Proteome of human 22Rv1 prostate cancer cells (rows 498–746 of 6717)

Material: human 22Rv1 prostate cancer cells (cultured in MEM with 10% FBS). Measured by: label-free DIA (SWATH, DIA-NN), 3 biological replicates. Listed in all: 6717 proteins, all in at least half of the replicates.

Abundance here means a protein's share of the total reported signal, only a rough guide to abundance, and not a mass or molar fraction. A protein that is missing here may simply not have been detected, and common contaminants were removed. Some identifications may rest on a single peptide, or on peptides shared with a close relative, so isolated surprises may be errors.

Vacuolar protein sorting-associated protein 29 (VPS29): 0.039%; Ubiquitin thioesterase OTUB1 (OTUB1): 0.039%; Proteasome subunit beta type-1 (PSMB1): 0.039%; Peroxiredoxin-4 (PRDX4): 0.038%; Protein RCC2 (RCC2): 0.038%; Lanosterol 14-alpha demethylase (CYP51A1): 0.038%; Aspartate--tRNA ligase, cytoplasmic (DARS1): 0.038%; S-adenosylmethionine synthase isoform type-2 (MAT2A): 0.038%; ATP-dependent 6-phosphofructokinase, muscle type (PFKM): 0.038%; Malectin (MLEC): 0.038%; Dolichol-phosphate mannosyltransferase subunit 1 (DPM1): 0.038%; Signal peptidase complex catalytic subunit SEC11A (SEC11A): 0.038%; Coatomer subunit beta (COPB1): 0.038%; Eukaryotic translation initiation factor 4 gamma 1 (EIF4G1): 0.038%; Epoxide hydrolase 1 (EPHX1): 0.038%; Arginine--tRNA ligase, cytoplasmic (RARS1): 0.038%; Isoleucine--tRNA ligase, mitochondrial (IARS2): 0.038%; Eukaryotic translation initiation factor 4B (EIF4B): 0.038%; Protein NipSnap homolog 1 (NIPSNAP1): 0.037%; Ras-related protein Rab-6A (RAB6A): 0.037%; Small ribosomal subunit protein uS19 (RPS15): 0.037%; Heterochromatin protein 1-binding protein 3 (HP1BP3): 0.037%; Coatomer subunit beta' (COPB2): 0.037%; Small ribosomal subunit protein eS24 (RPS24): 0.037%; Cytochrome c oxidase subunit 6C (COX6C): 0.037%; NEDD8-conjugating enzyme Ubc12 (UBE2M): 0.037%; Mitochondrial carrier homolog 2 (MTCH2): 0.037%; Transcription factor BTF3 (BTF3): 0.037%.
Nucleosome assembly protein 1-like 4 (NAP1L4): 0.037%; Protein NipSnap homolog 2 (NIPSNAP2): 0.037%; Glutamine amidotransferase-like class 1 domain-containing protein 3, mitochondrial (GATD3): 0.037%; Aminoacyl tRNA synthase complex-interacting multifunctional protein 1 (AIMP1): 0.037%; Programmed cell death 6-interacting protein (PDCD6IP): 0.036%; Histone H2A.Z (H2AZ1/H2AZ2): 0.036%; Protein transport protein Sec61 subunit beta (SEC61B): 0.036%; Dynein light chain 2, cytoplasmic (DYNLL2): 0.036%; Ras-related protein Ral-A (RALA): 0.036%; Leucine-rich repeat-containing protein 47 (LRRC47): 0.036%; UPF0598 protein C8orf82 (C8orf82): 0.036%; Splicing factor 3B subunit 3 (SF3B3): 0.036%; Ubiquitin-conjugating enzyme E2 variant 1 (UBE2V1): 0.036%; F-actin-capping protein subunit beta (CAPZB): 0.036%; ATP synthase F(0) complex subunit f, mitochondrial (ATP5MF): 0.036%; Signal recognition particle 14 kDa protein (SRP14): 0.036%; RNA-splicing ligase RtcB homolog (RTCB): 0.036%; Spermidine synthase (SRM): 0.036%; Histone H1.10 (H1-10): 0.036%; Phosphoenolpyruvate carboxykinase [GTP], mitochondrial (PCK2): 0.035%; Glycine--tRNA ligase (GARS1): 0.035%; SAP domain-containing ribonucleoprotein (SARNP): 0.035%; Nascent polypeptide-associated complex subunit alpha, muscle-specific form (NACA): 0.035%; 26S proteasome regulatory subunit 6B (PSMC4): 0.035%; Long-chain fatty acid transport protein 4 (SLC27A4): 0.035%; Large ribosomal subunit protein eL38 (RPL38): 0.035%; Pre-mRNA-processing factor 19 (PRPF19): 0.035%; 26S proteasome non-ATPase regulatory subunit 13 (PSMD13): 0.035%.
ATP-dependent RNA helicase DHX30 (DHX30): 0.035%; Nuclear pore membrane glycoprotein 210 (NUP210): 0.035%; 6-phosphogluconolactonase (PGLS): 0.035%; 26S proteasome non-ATPase regulatory subunit 2 (PSMD2): 0.035%; Succinate--CoA ligase [GDP-forming] subunit beta, mitochondrial (SUCLG2): 0.035%; ATPase inhibitor, mitochondrial (ATP5IF1): 0.035%; Glutamine--fructose-6-phosphate aminotransferase [isomerizing] 1 (GFPT1): 0.035%; Very-long-chain (3R)-3-hydroxyacyl-CoA dehydratase 3 (HACD3): 0.034%; Elongin-C (ELOC): 0.034%; Complement component 1 Q subcomponent-binding protein, mitochondrial (C1QBP): 0.034%; Far upstream element-binding protein 1 (FUBP1): 0.034%; Probable ATP-dependent RNA helicase DDX17 (DDX17): 0.034%; Glyoxylate reductase/hydroxypyruvate reductase (GRHPR): 0.034%; Phenylalanine--tRNA ligase alpha subunit (FARSA): 0.034%; Keratin, type I cytoskeletal 19 (KRT19): 0.034%; Cytosolic non-specific dipeptidase (CNDP2): 0.034%; Ribose-phosphate pyrophosphokinase 2 (PRPS2): 0.034%; Tropomyosin alpha-3 chain (TPM3): 0.034%; Carbonyl reductase [NADPH] 1 (CBR1): 0.034%; Phosphoserine aminotransferase (PSAT1): 0.034%; Bifunctional 3'-phosphoadenosine 5'-phosphosulfate synthase 1 (PAPSS1): 0.034%; Synaptogyrin-2 (SYNGR2): 0.034%; Transportin-1 (TNPO1): 0.034%; 14-3-3 protein sigma (SFN): 0.034%; ATPase family AAA domain-containing protein 3A (ATAD3A): 0.034%; Eukaryotic translation initiation factor 3 subunit G (EIF3G): 0.034%; CDGSH iron-sulfur domain-containing protein 1 (CISD1): 0.034%; Putative small nuclear ribonucleoprotein G-like protein 15 (SNRPGP15/SNRPG): 0.033%.
2-amino-3-ketobutyrate coenzyme A ligase, mitochondrial (GCAT): 0.033%; Heterogeneous nuclear ribonucleoprotein H (HNRNPH1): 0.033%; UV excision repair protein RAD23 homolog B (RAD23B): 0.033%; Small ribosomal subunit protein uS14 (RPS29): 0.033%; Gamma-glutamylcyclotransferase (GGCT): 0.033%; Transmembrane protein 205 (TMEM205): 0.033%; Serine--tRNA ligase, cytoplasmic (SARS1): 0.033%; KH domain-containing, RNA-binding, signal transduction-associated protein 1 (KHDRBS1): 0.033%; Valine--tRNA ligase (VARS1): 0.033%; Importin-5 (IPO5): 0.033%; Aminoacyl tRNA synthase complex-interacting multifunctional protein 2 (AIMP2): 0.033%; DNA replication licensing factor MCM3 (MCM3): 0.033%; Calmodulin-1 (CALM1/CALM2/CALM3): 0.033%; Protein phosphatase 3 catalytic subunit alpha (PPP3CA): 0.033%; Superoxide dismutase [Mn], mitochondrial (SOD2): 0.033%; MICOS complex subunit MIC60 (IMMT): 0.033%; High mobility group protein B3 (HMGB3): 0.033%; Rab GDP dissociation inhibitor alpha (GDI1): 0.033%; Protein canopy homolog 2 (CNPY2): 0.033%; Low molecular weight phosphotyrosine protein phosphatase (ACP1): 0.033%; DNA replication licensing factor MCM7 (MCM7): 0.033%; Electrogenic aspartate/glutamate antiporter SLC25A13, mitochondrial (SLC25A13): 0.033%; Proteasome subunit alpha type-2 (PSMA2): 0.033%; B-cell receptor-associated protein 31 (BCAP31): 0.033%; Serrate RNA effector molecule homolog (SRRT): 0.032%; Mitochondrial import receptor subunit TOM40 homolog (TOMM40): 0.032%; General transcription factor II-I (GTF2I): 0.032%; Basigin (BSG): 0.032%.
High mobility group protein B2 (HMGB2): 0.032%; Activator of 90 kDa heat shock protein ATPase homolog 1 (AHSA1): 0.032%; Nucleosome assembly protein 1-like 1 (NAP1L1): 0.032%; RNA-binding protein 8A (RBM8A): 0.032%; Mitochondrial import receptor subunit TOM20 homolog (TOMM20): 0.032%; Cytochrome b-c1 complex subunit 2, mitochondrial (UQCRC2): 0.032%; UMP-CMP kinase (CMPK1): 0.032%; Acylamino-acid-releasing enzyme (APEH): 0.032%; Vesicle-trafficking protein SEC22b (SEC22B): 0.032%; Myristoylated alanine-rich C-kinase substrate (MARCKS): 0.032%; Splicing factor U2AF 35 kDa subunit (U2AF1): 0.032%; Ubiquitin-conjugating enzyme E2 E2 (UBE2E2): 0.031%; Serine/threonine-protein kinase OSR1 (OXSR1): 0.031%; Twinfilin-1 (TWF1): 0.031%; Gamma-glutamyl hydrolase (GGH): 0.031%; Proteasome subunit beta type-7 (PSMB7): 0.031%; Costars family protein ABRACL (ABRACL): 0.031%; 26S proteasome non-ATPase regulatory subunit 3 (PSMD3): 0.031%; Serine/threonine-protein phosphatase PGAM5, mitochondrial (PGAM5): 0.031%; Annexin A6 (ANXA6): 0.031%; Eukaryotic translation initiation factor 3 subunit F (EIF3F): 0.031%; Eukaryotic translation initiation factor 3 subunit B (EIF3B): 0.031%; Signal peptidase complex subunit 3 (SPCS3): 0.031%; cAMP-dependent protein kinase type II-alpha regulatory subunit (PRKAR2A): 0.031%; Methylcrotonoyl-CoA carboxylase subunit alpha, mitochondrial (MCCC1): 0.031%; Mitochondrial glutamate carrier 1 (SLC25A22): 0.031%; Sodium/potassium-transporting ATPase subunit beta-1 (ATP1B1): 0.031%; DNA damage-binding protein 1 (DDB1): 0.03%.
Beta-actin-like protein 2 (ACTBL2): 0.03%; Galectin-1 (LGALS1): 0.03%; Voltage-gated monoatomic cation channel TMEM109 (TMEM109): 0.03%; Mannose-1-phosphate guanylyltransferase catalytic subunit beta (GMPPB): 0.03%; Septin-2 (SEPTIN2): 0.03%; Glutathione synthetase (GSS): 0.03%; N-acetylglucosamine-6-sulfatase (GNS): 0.03%; Nesprin-1 (SYNE1): 0.03%; Guanine nucleotide-binding protein G(I)/G(S)/G(T) subunit beta-1 (GNB1): 0.03%; Cytochrome c oxidase subunit 5A, mitochondrial (COX5A): 0.03%; Acetyl-CoA acetyltransferase, cytosolic (ACAT2): 0.03%; Hexokinase-1 (HK1): 0.03%; Lysosome-associated membrane glycoprotein 2 (LAMP2): 0.03%; SERPINE1 mRNA-binding protein 1 (SERBP1): 0.03%; ATPase GET3 (GET3): 0.03%; Eukaryotic translation initiation factor 3 subunit A (EIF3A): 0.03%; Hypoxanthine-guanine phosphoribosyltransferase (HPRT1): 0.03%; Aflatoxin B1 aldehyde reductase member 2 (AKR7A2): 0.03%; ATP synthase F(1) complex subunit epsilon, mitochondrial (ATP5F1E/ATP5F1EP2): 0.03%; Mitotic checkpoint protein BUB3 (BUB3): 0.03%; SUMO-activating enzyme subunit 1 (SAE1): 0.03%; Growth hormone-inducible transmembrane protein (GHITM): 0.029%; 26S proteasome non-ATPase regulatory subunit 6 (PSMD6): 0.029%; Peptidyl-prolyl cis-trans isomerase FKBP1A (FKBP1A): 0.029%; U6 snRNA-associated Sm-like protein LSm6 (LSM6): 0.029%; Golgi phosphoprotein 3 (GOLPH3): 0.029%; Actin-related protein 2/3 complex subunit 3 (ARPC3): 0.029%; Actin-related protein 2/3 complex subunit 2 (ARPC2): 0.029%.
Puromycin-sensitive aminopeptidase (NPEPPS): 0.029%; NAD-dependent malic enzyme, mitochondrial (ME2): 0.029%; Thioredoxin domain-containing protein 12 (TXNDC12): 0.029%; Vacuolar protein sorting-associated protein 26A (VPS26A): 0.029%; Calumenin (CALU): 0.029%; Casein kinase II subunit beta (CSNK2B): 0.029%; Adenosine kinase (ADK): 0.029%; 2-oxoglutarate dehydrogenase complex component E1 (OGDH): 0.029%; Sarcoplasmic/endoplasmic reticulum calcium ATPase 2 (ATP2A2): 0.029%; Clathrin light chain A (CLTA): 0.029%; Glutamine--tRNA ligase (QARS1): 0.029%; Purine nucleoside phosphorylase (PNP): 0.029%; Cell cycle and apoptosis regulator protein 2 (CCAR2): 0.028%; Charged multivesicular body protein 2a (CHMP2A): 0.028%; Mitochondrial import receptor subunit TOM70 (TOMM70): 0.028%; Cytochrome b-c1 complex subunit Rieske, mitochondrial (UQCRFS1): 0.028%; Splicing factor 3B subunit 1 (SF3B1): 0.028%; Serine/threonine-protein phosphatase PP1-alpha catalytic subunit (PPP1CA): 0.028%; GrpE protein homolog 1, mitochondrial (GRPEL1): 0.028%; Charged multivesicular body protein 5 (CHMP5): 0.028%; RNA-binding protein FXR1 (FXR1): 0.028%; Histone H1.0 (H1-0): 0.028%; Aspartate--tRNA ligase, mitochondrial (DARS2): 0.028%; Heterogeneous nuclear ribonucleoprotein L (HNRNPL): 0.028%; Delta(14)-sterol reductase LBR (LBR): 0.028%; Ubiquitin-conjugating enzyme E2 D3 (UBE2D3): 0.028%; Aminopeptidase B (RNPEP): 0.028%; Eukaryotic translation initiation factor 4E (EIF4E): 0.028%.
Coatomer subunit gamma-1 (COPG1): 0.027%; Ubiquitin-conjugating enzyme E2 K (UBE2K): 0.027%; Membrane-associated progesterone receptor component 2 (PGRMC2): 0.027%; Annexin A7 (ANXA7): 0.027%; Beta-hexosaminidase subunit beta (HEXB): 0.027%; 26S proteasome non-ATPase regulatory subunit 11 (PSMD11): 0.027%; 26S proteasome regulatory subunit 6A (PSMC3): 0.027%; Glyoxalase domain-containing protein 4 (GLOD4): 0.027%; Nucleoprotein TPR (TPR): 0.027%; Gasdermin-D (GSDMD): 0.027%; 26S proteasome non-ATPase regulatory subunit 12 (PSMD12): 0.027%; Protein PRRC1 (PRRC1): 0.027%; Eukaryotic peptide chain release factor GTP-binding subunit ERF3A (GSPT1): 0.027%; Transcription elongation factor A protein 1 (TCEA1): 0.027%; General vesicular transport factor p115 (USO1): 0.027%; Stathmin-2 (STMN2): 0.027%; 14-3-3 protein theta (YWHAQ): 0.027%; Hsp90 co-chaperone Cdc37 (CDC37): 0.027%; Serine/threonine-protein kinase PAK 2 (PAK2): 0.027%; SRA stem-loop-interacting RNA-binding protein, mitochondrial (SLIRP): 0.027%; Glutaredoxin-3 (GLRX3): 0.027%; Tyrosine--tRNA ligase, cytoplasmic (YARS1): 0.027%; Eukaryotic translation initiation factor 3 subunit D (EIF3D): 0.027%; Platelet-activating factor acetylhydrolase IB subunit alpha2 (PAFAH1B2): 0.027%; Ribosomal protein eL22-like (RPL22L1): 0.027%; Serine-threonine kinase receptor-associated protein (STRAP): 0.027%; Mitochondrial-processing peptidase subunit beta (PMPCB): 0.026%; Apoptosis-inducing factor 1, mitochondrial (AIFM1): 0.026%.
Sideroflexin-1 (SFXN1): 0.026%; Phosphofurin acidic cluster sorting protein 1 (PACS1): 0.026%; Histidine--tRNA ligase, cytoplasmic (HARS1): 0.026%; Atlastin-3 (ATL3): 0.026%; ADP-ribosylation factor-like protein 1 (ARL1): 0.026%; Translocon-associated protein subunit delta (SSR4): 0.026%; Translationally-controlled tumor protein (TPT1): 0.026%; Ras-related protein Rab-10 (RAB10): 0.026%; Proteasome subunit beta type-5 (PSMB5): 0.026%; Probable ATP-dependent RNA helicase DDX6 (DDX6): 0.026%; sn-1-specific diacylglycerol lipase ABHD11 (ABHD11): 0.026%; Eukaryotic translation initiation factor 3 subunit E (EIF3E): 0.026%; Dipeptidyl peptidase 2 (DPP7): 0.026%; Prostaglandin E synthase 3 (PTGES3): 0.026%; Branched-chain-amino-acid aminotransferase, mitochondrial (BCAT2): 0.026%; Pre-mRNA-processing-splicing factor 8 (PRPF8): 0.026%; Dynamin-1-like protein (DNM1L): 0.026%; Nuclear pore complex protein Nup85 (NUP85): 0.026%; NADH dehydrogenase [ubiquinone] flavoprotein 2, mitochondrial (NDUFV2): 0.026%; Keratin, type I cytoskeletal 18 (KRT18): 0.026%; Actin-related protein 2/3 complex subunit 5 (ARPC5): 0.026%; Pyrroline-5-carboxylate reductase 1, mitochondrial (PYCR1): 0.026%; Cytoplasmic dynein 1 heavy chain 1 (DYNC1H1): 0.026%; Catenin alpha-1 (CTNNA1): 0.026%; Thiol S-methyltransferase TMT1B (TMT1B): 0.026%.